# SELENOW Selenoprotein W, Homo sapiens

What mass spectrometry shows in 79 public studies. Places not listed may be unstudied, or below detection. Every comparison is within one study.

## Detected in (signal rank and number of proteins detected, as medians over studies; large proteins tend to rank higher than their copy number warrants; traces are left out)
- skeletal muscle interstitial fluid | no. 210 of 380 (1 study)
- telencephalic organoids | no. 960 of 5900 (1 study)
- soleus muscle | no. 1300 of 4700 (2 studies, 1100 to 1400)
- skeletal muscle | no. 1200 of 3000 (7 studies, 570 to 2800)
- Purkinje cells | no. 1500 of 3400 (1 study)
- differentiated neural progenitor cells | no. 2100 of 5900 (1 study)
- anus | no. 1500 of 2600 (1 study)
- skeletal muscle fibers | no. 1400 of 2400 (3 studies)
- left ventricle | no. 2200 of 5000 (5 studies, 800 to 2400)
- limbal epithelial stem cells | no. 2000 of 4100 (1 study)
- retinal pigment epithelium | no. 2700 of 7100 (1 study)
- myocardium | no. 1700 of 2800 (1 study)
- brainstem | no. 2100 of 4000 (1 study)
- heart | no. 2200 of 4300 (2 studies)
- cortical organoids | no. 2400 of 4900 (1 study)
- interventricular septum | no. 2500 of 5400 (1 study)
- hippocampal graft (Homo sapiens with Mus musculus) | no. 3000 of 7600 (1 study)
- right ventricle myocardium | no. 1800 of 2600 (1 study)
- cardiac organoids | no. 2300 of 3900 (1 study)
- right atrium | no. 2700 of 5200 (2 studies, 2600 to 2700)
- synovial membrane | no. 3100 of 7000 (1 study)
- left atrium | no. 2700 of 5300 (1 study)
- iPSC-derived retinal pigment epithelium | no. 3500 of 7600 (1 study)
- iPSC-derived astrocytes (Homo sapiens with JC polyomavirus) | no. 3600 of 7600 (1 study)
- mammary xenograft tumor (Homo sapiens with Mus musculus) | no. 3700 of 8300 (1 study)
- mobilized peripheral blood CD34+ cells | no. 3800 of 8300 (1 study)
- heart left ventricle | no. 3400 of 6800 (2 studies, 3100 to 3700)
- stem cell-derived islets | no. 2900 of 4700 (1 study)
- lung tumor | no. 3500 of 6800 (2 studies, 3200 to 3800)
- Mast97 cells | no. 4000 of 8700 (1 study)
- peripheral blood mononuclear cells | no. 3300 of 5900 (1 study)
- iPSC-derived cardiomyocytes | no. 3000 of 4700 (2 studies, 1700 to 4300)
- MAST109 cells | no. 4200 of 8700 (1 study)
- bronchial epithelial cells (Homo sapiens with Severe acute respiratory syndrome-related coronavirus) | no. 3400 of 5400 (1 study)
- MCF-7 cells | no. 4000 of 7600 (2 studies, 2900 to 5200)
- GSC456 glioblastoma stem cells | no. 3900 of 7000 (1 study)
- bronchial epithelial cells | no. 3500 of 5500 (1 study)
- bronchial epithelial cells (Homo sapiens with Severe acute respiratory syndrome coronavirus 2) | no. 3500 of 5400 (1 study)
- HAP1 cells | no. 4000 of 7100 (3 studies, 3300 to 5200)
- BT-549 cells | no. 4100 of 7000 (1 study)
- midbrain organoids | no. 3900 of 6300 (1 study)
- embryonic stem cells | no. 4900 of 9300 (2 studies, 4200 to 5500)
- esophagus | no. 4000 of 6000 (1 study)
- intestinal organoid monolayers (Homo sapiens with microbial community) | no. 4300 of 6300 (1 study)
- white matter | no. 4500 of 6900 (1 study)
- trophectoderm-like cells | no. 5000 of 8600 (1 study)
- induced pluripotent stem cells | no. 5000 of 7900 (5 studies, 2600 to 6200)
- SH-SY5Y cells | no. 5600 of 9400 (2 studies, 4700 to 6500)
- leukemic stem/progenitor cells | no. 5400 of 7800 (1 study)
- HEK293 cells | no. 5700 of 8400 (2 studies, 5000 to 6400)
- kidney tubular epithelial cells | no. 6200 of 9200 (1 study)
- embryoid bodies | no. 6400 of 9500 (1 study)

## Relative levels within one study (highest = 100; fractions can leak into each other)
- MDA-MB-468 cells 100, SUM185PE cells 76, HCC1599 cells 56, HCC1937 cells 47, down to MDA-MB-231 cells 25
- COG-LL-332h cells 100, COG-LL-317 cells 97, COG-LL-394h cells 74, TALL-104 cells 55, down to 697 cells 3

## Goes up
- osteogenic induction for 14 days vs growth medium (day 0), mock control cells, in human ASC/TERT1 adipose-derived mesenchymal stem cells carrying an empty vector: 2.1-fold (n=3)
- 14 days of differentiation (PBS) vs undifferentiated, in human neural stem cells differentiated in culture for 14 days vs human neural stem cells in culture: quantified only in PBS (n=3)
- embryoid body differentiation vs undifferentiated stem cells, in embryoid bodies differentiated from human HS980 embryonic stem cells vs human HS980 embryonic stem cells: 1.6-fold (n=3)
- iPSC 201B7 vs parental dermal fibroblasts, in human induced pluripotent stem cells 201B7 vs human dermal fibroblasts HDF1388 in culture: quantified only in iPSC (n=3)
- day 60 vs day 5 of maturation, wild type, in human iPSC-derived cardiomyocytes: 5.7-fold (n=3)
- day 60 vs day 5 of maturation, cTnC D65A mutant, in human iPSC-derived cardiomyocytes: quantified only in D65A day 60 flat (n=3)
- day 18 vs day 0 of neuronal induction, 2D culture, in human ReNcell neural stem cells differentiated into neurons: 1.9-fold (n=2)
- palbociclib 6 days vs 2 days, in human RPE1 cells arrested in G1 with palbociclib: 3.2-fold (n=3)
- differentiated vs undifferentiated, wild type, in human SH-SY5Y neuroblastoma cells: quantified only in Diff WT (n=3)
- 2% DMSO vs N2B27 medium without DMSO, in human naive pluripotent stem cells differentiated in 2D culture toward trophectoderm: 1.5-fold

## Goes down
- embryoid body differentiation vs undifferentiated stem cells, in embryoid bodies differentiated from human H9 embryonic stem cells vs human H9 embryonic stem cells: 1.4-fold (n=3)
- day 12 vs day 0 of neuronal differentiation, in H9 human embryonic stem cells differentiating into induced neurons by NGN2 induction: 1.4-fold (n=2)
- HSV-1 (MOI 1, 5 days) vs mock infection, in human iPSC-derived (KOLF2.1J) neurons differentiated for 21 days: 2-fold (n=3)
- 48 h after enzymatic dissociation vs undissociated monolayer, in human induced pluripotent stem cell-derived retinal pigment epithelium monolayers: 1.3-fold (n=3)
- enlarged cells vs contact-inhibited cells, both in palbociclib for 6 days, in human RPE1 cells arrested in G1 with palbociclib: 2.1-fold (n=3)

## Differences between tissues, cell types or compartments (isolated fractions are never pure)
- density fraction 4 (endo-lysosomal-enriched EVs) vs fraction 1 (plasma membrane-enriched EVs), in extracellular vesicles isolated by density gradient from postmortem brain tissue of individuals with Alzheimer's disease: 2.1-fold lower (n=8)

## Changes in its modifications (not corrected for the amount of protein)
- K18 acetylation (P63302): HDAC3 knockout with catalytically inactive HDAC3 vs wild type, in human HAP1 cells: 1.5-fold lower (n=3)